**LOC_Os03g48260 (Expressed protein), Oryza sativa [Q6AVI7]**

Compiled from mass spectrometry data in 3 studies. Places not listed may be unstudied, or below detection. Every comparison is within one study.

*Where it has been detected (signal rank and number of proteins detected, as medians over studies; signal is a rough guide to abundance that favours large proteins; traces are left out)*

- leaf; no. 2600 of 4600 (2 studies, 2100 to 3100)
- shoot (Oryza sativa with Rhizoctonia solani); no. 2700 of 4300 (1 study)
- shoot; no. 2800 of 4300 (1 study)